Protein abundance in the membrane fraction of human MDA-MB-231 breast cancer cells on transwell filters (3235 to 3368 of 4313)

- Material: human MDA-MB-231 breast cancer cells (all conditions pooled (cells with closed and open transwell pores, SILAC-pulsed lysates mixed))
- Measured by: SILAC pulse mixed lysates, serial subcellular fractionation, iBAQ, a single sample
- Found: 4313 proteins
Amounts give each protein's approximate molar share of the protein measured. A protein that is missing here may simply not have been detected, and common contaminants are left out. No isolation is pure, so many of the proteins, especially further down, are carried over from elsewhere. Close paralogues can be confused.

{"symbol": "ATE1", "accession": "O95260", "description": "Arginyl-tRNA--protein transferase 1", "share (ppm)": 5.9, "known location": "nucleus and cytoplasm"}
{"symbol": "STK38", "accession": "Q15208", "description": "Serine/threonine-protein kinase 38", "share (ppm)": 5.9, "known location": "nucleus and cytoplasm"}
{"symbol": "ELP1", "accession": "O95163", "description": "Elongator complex protein 1", "share (ppm)": 5.9, "known location": "cytoplasm and nucleus"}
{"symbol": "TMEM237", "accession": "Q96Q45", "description": "Transmembrane protein 237", "share (ppm)": 5.9, "known location": "membrane and cell projection"}
{"symbol": "SVIL", "accession": "O95425", "description": "Supervillin", "share (ppm)": 5.9, "known location": "cell membrane and cytoplasm"}
{"symbol": "CNOT7", "accession": "Q9UIV1", "description": "CCR4-NOT transcription complex subunit 7", "share (ppm)": 5.9, "known location": "nucleus and cytoplasm"}
{"symbol": "MFAP1", "accession": "P55081", "description": "Microfibrillar-associated protein 1", "share (ppm)": 5.9, "known location": "nucleus"}
{"symbol": "HERC4", "accession": "Q5GLZ8", "description": "Probable E3 ubiquitin-protein ligase HERC4", "share (ppm)": 5.9, "known location": "cytoplasm and cytosol"}
{"symbol": "EPHB4/EPHB3", "accession": "P54760", "description": "Ephrin type-B receptor 4", "share (ppm)": 5.9, "known location": "cell membrane"}
{"symbol": "EPB41L5", "accession": "Q9HCM4", "description": "Band 4.1-like protein 5", "share (ppm)": 5.9, "known location": "cytoplasm and cell junction"}
{"symbol": "MAX", "accession": "P61244", "description": "Protein max", "share (ppm)": 5.8, "known location": "nucleus and cell projection"}
{"symbol": "MRC2", "accession": "Q9UBG0", "description": "C-type mannose receptor 2", "share (ppm)": 5.8, "known location": "membrane"}
{"symbol": "DHCR24", "accession": "Q15392", "description": "Delta(24)-sterol reductase", "share (ppm)": 5.8, "known location": "endoplasmic reticulum and Golgi"}
{"symbol": "PUSL1", "accession": "Q8N0Z8", "description": "tRNA pseudouridine synthase-like 1", "share (ppm)": 5.8, "known location": ""}
{"symbol": "CTTNBP2NL", "accession": "Q9P2B4", "description": "CTTNBP2 N-terminal-like protein", "share (ppm)": 5.8, "known location": "cell projection and lamellipodium"}
{"symbol": "PRPF8", "accession": "Q6P2Q9", "description": "Pre-mRNA-processing-splicing factor 8", "share (ppm)": 5.8, "known location": "nucleus"}
{"symbol": "HGH1", "accession": "Q9BTY7", "description": "Protein HGH1 homolog", "share (ppm)": 5.8, "known location": ""}
{"symbol": "ITM2C", "accession": "Q9NQX7", "description": "Integral membrane protein 2C", "share (ppm)": 5.8, "known location": "lysosome and cell membrane"}
{"symbol": "ACACA", "accession": "Q13085", "description": "Acetyl-CoA carboxylase 1", "share (ppm)": 5.8, "known location": "cytoplasm and cytosol"}
{"symbol": "NXF1", "accession": "Q9UBU9", "description": "Nuclear RNA export factor 1", "share (ppm)": 5.7, "known location": "nucleus and nucleoplasm"}
{"symbol": "FAM98B", "accession": "Q52LJ0", "description": "Protein FAM98B", "share (ppm)": 5.7, "known location": "nucleus and cytoplasm"}
{"symbol": "VPS36", "accession": "Q86VN1", "description": "Vacuolar protein-sorting-associated protein 36", "share (ppm)": 5.7, "known location": "cytoplasm and endosome"}
{"symbol": "WDR62", "accession": "O43379", "description": "WD repeat-containing protein 62", "share (ppm)": 5.7, "known location": "nucleus and cytoplasm"}
{"symbol": "MMAB", "accession": "Q96EY8", "description": "Corrinoid adenosyltransferase MMAB", "share (ppm)": 5.7, "known location": "mitochondrion"}
{"symbol": "GTF3C4", "accession": "Q9UKN8", "description": "General transcription factor 3C polypeptide 4", "share (ppm)": 5.7, "known location": "nucleus"}
{"symbol": "KIF3A", "accession": "Q9Y496", "description": "Kinesin-like protein KIF3A", "share (ppm)": 5.7, "known location": "cytoplasm and cytoskeleton"}
{"symbol": "ASCC3", "accession": "Q8N3C0", "description": "Activating signal cointegrator 1 complex subunit 3", "share (ppm)": 5.6, "known location": "nucleus and cytoplasm"}
{"symbol": "ABT1", "accession": "Q9ULW3", "description": "Activator of basal transcription 1", "share (ppm)": 5.6, "known location": "nucleus and nucleolus"}
{"symbol": "ACTR1B", "accession": "P42025", "description": "Beta-centractin", "share (ppm)": 5.6, "known location": "cytoplasm and cytoskeleton"}
{"symbol": "LYN", "accession": "P07948", "description": "Tyrosine-protein kinase Lyn", "share (ppm)": 5.6, "known location": "cell membrane and nucleus"}
{"symbol": "PALS2", "accession": "Q9NZW5", "description": "Protein PALS2", "share (ppm)": 5.6, "known location": "membrane"}
{"symbol": "VIPAS39", "accession": "Q9H9C1", "description": "Spermatogenesis-defective protein 39 homolog", "share (ppm)": 5.6, "known location": "cytoplasm and cytoplasmic vesicle"}
{"symbol": "ANKIB1", "accession": "Q9P2G1", "description": "Ankyrin repeat and IBR domain-containing protein 1", "share (ppm)": 5.6, "known location": ""}
{"symbol": "TGFB1I1", "accession": "O43294", "description": "Transforming growth factor beta-1-induced transcript 1 protein", "share (ppm)": 5.6, "known location": "cell junction and focal adhesion"}
{"symbol": "BORCS5", "accession": "Q969J3", "description": "BLOC-1-related complex subunit 5", "share (ppm)": 5.6, "known location": "lysosome"}
{"symbol": "ARHGAP35", "accession": "Q9NRY4", "description": "Rho GTPase-activating protein 35", "share (ppm)": 5.6, "known location": "cytoplasm and cytoskeleton"}
{"symbol": "ABR", "accession": "Q12979", "description": "Active breakpoint cluster region-related protein", "share (ppm)": 5.6, "known location": "cell projection and dendritic spine"}
{"symbol": "TRMU", "accession": "O75648", "description": "Mitochondrial tRNA-specific 2-thiouridylase 1", "share (ppm)": 5.6, "known location": "mitochondrion"}
{"symbol": "SP100", "accession": "P23497", "description": "Nuclear autoantigen Sp-100", "share (ppm)": 5.6, "known location": "nucleus and pml body"}
{"symbol": "BIRC2/BIRC3", "accession": "Q13490", "description": "Baculoviral IAP repeat-containing protein 2", "share (ppm)": 5.5, "known location": "cytoplasm and nucleus"}
{"symbol": "DEF6", "accession": "Q9H4E7", "description": "Differentially expressed in FDCP 6 homolog", "share (ppm)": 5.5, "known location": "cytoplasm and cell membrane"}
{"symbol": "BCAR3", "accession": "O75815", "description": "Breast cancer anti-estrogen resistance protein 3", "share (ppm)": 5.5, "known location": "cytoplasm and cell junction"}
{"symbol": "NAGA", "accession": "P17050", "description": "Alpha-N-acetylgalactosaminidase", "share (ppm)": 5.5, "known location": "lysosome"}
{"symbol": "PRR11", "accession": "Q96HE9", "description": "Proline-rich protein 11", "share (ppm)": 5.5, "known location": "cytoplasm and nucleus"}
{"symbol": "WDR44", "accession": "Q5JSH3", "description": "WD repeat-containing protein 44", "share (ppm)": 5.5, "known location": "cytoplasm and cytosol"}
{"symbol": "CEP85", "accession": "Q6P2H3", "description": "Centrosomal protein of 85 kDa", "share (ppm)": 5.5, "known location": "cytoplasm and cytoskeleton"}
{"symbol": "B3GAT3", "accession": "O94766", "description": "Galactosylgalactosylxylosylprotein 3-beta-glucuronosyltransferase 3", "share (ppm)": 5.5, "known location": "Golgi"}
{"symbol": "PSMG3", "accession": "Q9BT73", "description": "Proteasome assembly chaperone 3", "share (ppm)": 5.5, "known location": ""}
{"symbol": "ASAP2", "accession": "O43150", "description": "Arf-GAP with SH3 domain, ANK repeat and PH domain-containing protein 2", "share (ppm)": 5.5, "known location": "cytoplasm and Golgi"}
{"symbol": "DNAJB2", "accession": "P25686", "description": "DnaJ homolog subfamily B member 2", "share (ppm)": 5.5, "known location": "cytoplasm and nucleus"}
{"symbol": "TSEN34", "accession": "Q9BSV6", "description": "tRNA-splicing endonuclease subunit Sen34", "share (ppm)": 5.5, "known location": "nucleus and nucleolus"}
{"symbol": "GCC1", "accession": "Q96CN9", "description": "GRIP and coiled-coil domain-containing protein 1", "share (ppm)": 5.4, "known location": "cytoplasm and Golgi"}
{"symbol": "RELB", "accession": "Q01201", "description": "Transcription factor RelB", "share (ppm)": 5.4, "known location": "nucleus and cytoplasm"}
{"symbol": "NFATC2IP", "accession": "Q8NCF5", "description": "NFATC2-interacting protein", "share (ppm)": 5.4, "known location": "nucleus and cytoplasm"}
{"symbol": "GOLM2", "accession": "Q6P4E1", "description": "Protein GOLM2", "share (ppm)": 5.4, "known location": "membrane"}
{"symbol": "REPIN1", "accession": "Q9BWE0", "description": "DNA-binding protein REPIN1", "share (ppm)": 5.4, "known location": "nucleus and cytoplasm"}
{"symbol": "TMCO6", "accession": "Q96DC7", "description": "Transmembrane and coiled-coil domain-containing protein 6", "share (ppm)": 5.4, "known location": "membrane"}
{"symbol": "NUBP2", "accession": "Q9Y5Y2", "description": "Cytosolic Fe-S cluster assembly factor NUBP2", "share (ppm)": 5.4, "known location": "nucleus and cytoplasm"}
{"symbol": "ABRAXAS2", "accession": "Q15018", "description": "BRISC complex subunit Abraxas 2", "share (ppm)": 5.3, "known location": "cytoplasm and nucleus"}
{"symbol": "PEX5", "accession": "P50542", "description": "Peroxisomal targeting signal 1 receptor", "share (ppm)": 5.3, "known location": "cytoplasm and cytosol"}
{"symbol": "SMG9", "accession": "Q9H0W8", "description": "Nonsense-mediated mRNA decay factor SMG9", "share (ppm)": 5.3, "known location": ""}
{"symbol": "DRG2", "accession": "P55039", "description": "Developmentally-regulated GTP-binding protein 2", "share (ppm)": 5.3, "known location": "nucleus and cytoplasm"}
{"symbol": "REPS2", "accession": "Q8NFH8", "description": "RalBP1-associated Eps domain-containing protein 2", "share (ppm)": 5.3, "known location": "cytoplasm"}
{"symbol": "CSTF3", "accession": "Q12996", "description": "Cleavage stimulation factor subunit 3", "share (ppm)": 5.3, "known location": "nucleus"}
{"symbol": "WDHD1", "accession": "O75717", "description": "WD repeat and HMG-box DNA-binding protein 1", "share (ppm)": 5.3, "known location": "nucleus and nucleoplasm"}
{"symbol": "CCM2", "accession": "Q9BSQ5", "description": "Cerebral cavernous malformations 2 protein", "share (ppm)": 5.3, "known location": "cytoplasm"}
{"symbol": "LRRFIP2", "accession": "Q9Y608", "description": "Leucine-rich repeat flightless-interacting protein 2", "share (ppm)": 5.3, "known location": ""}
{"symbol": "STK32C", "accession": "Q86UX6", "description": "Serine/threonine-protein kinase 32C", "share (ppm)": 5.3, "known location": ""}
{"symbol": "CCNB1", "accession": "P14635", "description": "G2/mitotic-specific cyclin-B1", "share (ppm)": 5.3, "known location": "cytoplasm and nucleus"}
{"symbol": "SLC38A10", "accession": "Q9HBR0", "description": "Solute carrier family 38 member 10", "share (ppm)": 5.3, "known location": "membrane"}
{"symbol": "MYD88", "accession": "Q99836", "description": "Myeloid differentiation primary response protein MyD88", "share (ppm)": 5.2, "known location": "cytoplasm and nucleus"}
{"symbol": "SAP30BP", "accession": "Q9UHR5", "description": "SAP30-binding protein", "share (ppm)": 5.2, "known location": "nucleus"}
{"symbol": "P3H2", "accession": "Q8IVL5", "description": "Prolyl 3-hydroxylase 2", "share (ppm)": 5.2, "known location": "endoplasmic reticulum and sarcoplasmic reticulum"}
{"symbol": "YKT6", "accession": "O15498", "description": "Synaptobrevin homolog YKT6", "share (ppm)": 5.2, "known location": "cytoplasm and cytosol"}
{"symbol": "CXADR", "accession": "P78310", "description": "Coxsackievirus and adenovirus receptor", "share (ppm)": 5.2, "known location": "cell membrane and basolateral cell membrane"}
{"symbol": "RPUSD2", "accession": "Q8IZ73", "description": "Pseudouridylate synthase RPUSD2", "share (ppm)": 5.2, "known location": ""}
{"symbol": "ANKS1A", "accession": "Q92625", "description": "Ankyrin repeat and SAM domain-containing protein 1A", "share (ppm)": 5.2, "known location": "cytoplasm and cell projection"}
{"symbol": "OTUD4", "accession": "Q01804", "description": "OTU domain-containing protein 4", "share (ppm)": 5.2, "known location": "cytoplasm and nucleus"}
{"symbol": "GOPC", "accession": "Q9HD26", "description": "Golgi-associated PDZ and coiled-coil motif-containing protein", "share (ppm)": 5.2, "known location": "cytoplasm and Golgi"}
{"symbol": "DUS2", "accession": "Q9NX74", "description": "tRNA-dihydrouridine(20) synthase [NAD(P)+]-like", "share (ppm)": 5.2, "known location": "cytoplasm and endoplasmic reticulum"}
{"symbol": "PLEKHA5", "accession": "Q9HAU0", "description": "Pleckstrin homology domain-containing family A member 5", "share (ppm)": 5.2, "known location": "cytoplasm"}
{"symbol": "BCKDHA", "accession": "P12694", "description": "2-oxoisovalerate dehydrogenase subunit alpha, mitochondrial", "share (ppm)": 5.2, "known location": "mitochondrion"}
{"symbol": "PPFIA1", "accession": "Q13136", "description": "Liprin-alpha-1", "share (ppm)": 5.2, "known location": "cytoplasm and cell cortex"}
{"symbol": "ZNF787", "accession": "Q6DD87", "description": "Zinc finger protein 787", "share (ppm)": 5.2, "known location": "nucleus"}
{"symbol": "SEC23B", "accession": "Q15437", "description": "Protein transport protein Sec23B", "share (ppm)": 5.2, "known location": "cytoplasmic vesicle and copii-coated vesicle membrane"}
{"symbol": "PARD3", "accession": "Q8TEW0", "description": "Partitioning defective 3 homolog", "share (ppm)": 5.2, "known location": "cytoplasm and endomembrane system"}
{"symbol": "FNDC3A", "accession": "Q9Y2H6", "description": "Fibronectin type-III domain-containing protein 3A", "share (ppm)": 5.2, "known location": "Golgi"}
{"symbol": "CNOT4", "accession": "O95628", "description": "CCR4-NOT transcription complex subunit 4", "share (ppm)": 5.2, "known location": "cytoplasm and nucleus"}
{"symbol": "DPH5", "accession": "Q9H2P9", "description": "Diphthine methyl ester synthase", "share (ppm)": 5.2, "known location": ""}
{"symbol": "LRRC57", "accession": "Q8N9N7", "description": "Leucine-rich repeat-containing protein 57", "share (ppm)": 5.1, "known location": "membrane"}
{"symbol": "NUMBL", "accession": "Q9Y6R0", "description": "Numb-like protein", "share (ppm)": 5.1, "known location": "cytoplasm"}
{"symbol": "BAG4", "accession": "O95429", "description": "BAG family molecular chaperone regulator 4", "share (ppm)": 5.1, "known location": "cytoplasm"}
{"symbol": "NEB", "accession": "P20929", "description": "Nebulin", "share (ppm)": 5.1, "known location": "cytoplasm and myofibril"}
{"symbol": "BLOC1S4", "accession": "Q9NUP1", "description": "Biogenesis of lysosome-related organelles complex 1 subunit 4", "share (ppm)": 5.1, "known location": "cytoplasm"}
{"symbol": "ATP6AP2", "accession": "O75787", "description": "Renin receptor", "share (ppm)": 5.1, "known location": "endoplasmic reticulum and lysosome"}
{"symbol": "PSME4", "accession": "Q14997", "description": "Proteasome activator complex subunit 4", "share (ppm)": 5.1, "known location": "cytoplasm and cytosol"}
{"symbol": "PHLDB1", "accession": "Q86UU1", "description": "Pleckstrin homology-like domain family B member 1", "share (ppm)": 5.1, "known location": ""}
{"symbol": "RPA2", "accession": "P15927", "description": "Replication protein A 32 kDa subunit", "share (ppm)": 5.1, "known location": "nucleus and pml body"}
{"symbol": "COG3", "accession": "Q96JB2", "description": "Conserved oligomeric Golgi complex subunit 3", "share (ppm)": 5.1, "known location": "Golgi"}
{"symbol": "STK11", "accession": "Q15831", "description": "Serine/threonine-protein kinase STK11", "share (ppm)": 5.1, "known location": "nucleus and cytoplasm"}
{"symbol": "RNF149", "accession": "Q8NC42", "description": "E3 ubiquitin-protein ligase RNF149", "share (ppm)": 5.1, "known location": "membrane"}
{"symbol": "PRMT3", "accession": "O60678", "description": "Protein arginine N-methyltransferase 3", "share (ppm)": 5.1, "known location": "cytoplasm and cytosol"}
{"symbol": "GALNT6", "accession": "Q8NCL4", "description": "Polypeptide N-acetylgalactosaminyltransferase 6", "share (ppm)": 5, "known location": "Golgi"}
{"symbol": "COQ5", "accession": "Q5HYK3", "description": "2-methoxy-6-polyprenyl-1,4-benzoquinol methylase, mitochondrial", "share (ppm)": 5, "known location": "mitochondrion"}
{"symbol": "TAPT1", "accession": "Q6NXT6", "description": "Transmembrane anterior posterior transformation protein 1 homolog", "share (ppm)": 5, "known location": "cytoplasm and cytoskeleton"}
{"symbol": "ACYP1", "accession": "P07311", "description": "Acylphosphatase-1", "share (ppm)": 5, "known location": ""}
{"symbol": "GPD1L", "accession": "Q8N335", "description": "Glycerol-3-phosphate dehydrogenase 1-like protein", "share (ppm)": 5, "known location": "cytoplasm"}
{"symbol": "PIK3R2", "accession": "O00459", "description": "Phosphatidylinositol 3-kinase regulatory subunit beta", "share (ppm)": 5, "known location": ""}
{"symbol": "FIP1L1", "accession": "Q6UN15", "description": "Pre-mRNA 3'-end-processing factor FIP1", "share (ppm)": 5, "known location": "nucleus"}
{"symbol": "PRPSAP1", "accession": "Q14558", "description": "Phosphoribosyl pyrophosphate synthase-associated protein 1", "share (ppm)": 5, "known location": ""}
{"symbol": "FAH", "accession": "P16930", "description": "Fumarylacetoacetase", "share (ppm)": 5, "known location": ""}
{"symbol": "IPO11", "accession": "Q9UI26", "description": "Importin-11", "share (ppm)": 5, "known location": "cytoplasm and nucleus"}
{"symbol": "LRRC8E", "accession": "Q6NSJ5", "description": "Volume-regulated anion channel subunit LRRC8E", "share (ppm)": 5, "known location": "cell membrane and endoplasmic reticulum"}
{"symbol": "RHOD", "accession": "O00212", "description": "Rho-related GTP-binding protein RhoD", "share (ppm)": 5, "known location": "cell membrane and early endosome"}
{"symbol": "DNAJC2", "accession": "Q99543", "description": "DnaJ homolog subfamily C member 2", "share (ppm)": 5, "known location": "nucleus and cytoplasm"}
{"symbol": "EXD2", "accession": "Q9NVH0", "description": "Exonuclease 3'-5' domain-containing protein 2", "share (ppm)": 4.9, "known location": "mitochondrion and nucleus"}
{"symbol": "POLR2D", "accession": "O15514", "description": "DNA-directed RNA polymerase II subunit RPB4", "share (ppm)": 4.9, "known location": "nucleus"}
{"symbol": "TANC2", "accession": "Q9HCD6", "description": "Protein TANC2", "share (ppm)": 4.9, "known location": "cell projection and dendritic spine"}
{"symbol": "CLASP2", "accession": "O75122", "description": "CLIP-associating protein 2", "share (ppm)": 4.9, "known location": "cytoplasm and cytoskeleton"}
{"symbol": "TRADD", "accession": "Q15628", "description": "Tumor necrosis factor receptor type 1-associated DEATH domain protein", "share (ppm)": 4.9, "known location": "nucleus and cytoplasm"}
{"symbol": "TRAPPC12", "accession": "Q8WVT3", "description": "Trafficking protein particle complex subunit 12", "share (ppm)": 4.9, "known location": "endoplasmic reticulum and nucleus"}
{"symbol": "PMM1", "accession": "Q92871", "description": "Phosphomannomutase 1", "share (ppm)": 4.9, "known location": "cytoplasm"}
{"symbol": "FTO", "accession": "Q9C0B1", "description": "Alpha-ketoglutarate-dependent dioxygenase FTO", "share (ppm)": 4.9, "known location": "nucleus and cytoplasm"}
{"symbol": "PPM1B", "accession": "O75688", "description": "Protein phosphatase 1B", "share (ppm)": 4.9, "known location": "cytoplasm and cytosol"}
{"symbol": "WIPF2", "accession": "Q8TF74", "description": "WAS/WASL-interacting protein family member 2", "share (ppm)": 4.9, "known location": "cytoplasm and cytoskeleton"}
{"symbol": "RIOX2", "accession": "Q8IUF8", "description": "Ribosomal oxygenase 2", "share (ppm)": 4.8, "known location": "nucleus and nucleolus"}
{"symbol": "STK4", "accession": "Q13043", "description": "Serine/threonine-protein kinase 4", "share (ppm)": 4.8, "known location": "cytoplasm and nucleus"}
{"symbol": "COG6", "accession": "Q9Y2V7", "description": "Conserved oligomeric Golgi complex subunit 6", "share (ppm)": 4.8, "known location": "Golgi"}
{"symbol": "PGM3", "accession": "O95394", "description": "Phosphoacetylglucosamine mutase", "share (ppm)": 4.8, "known location": ""}
{"symbol": "RTF2", "accession": "Q9BY42", "description": "Replication termination factor 2", "share (ppm)": 4.8, "known location": "chromosome"}
{"symbol": "VEZT", "accession": "Q9HBM0", "description": "Vezatin", "share (ppm)": 4.8, "known location": "cell membrane and cell projection"}
{"symbol": "KLC4", "accession": "Q9NSK0", "description": "Kinesin light chain 4", "share (ppm)": 4.8, "known location": "cytoplasm and cytoskeleton"}
{"symbol": "PLCG1", "accession": "P19174", "description": "1-phosphatidylinositol 4,5-bisphosphate phosphodiesterase gamma-1", "share (ppm)": 4.8, "known location": "cell projection and lamellipodium"}
{"symbol": "LSM1", "accession": "O15116", "description": "U6 snRNA-associated Sm-like protein LSm1", "share (ppm)": 4.8, "known location": "cytoplasm and p-body"}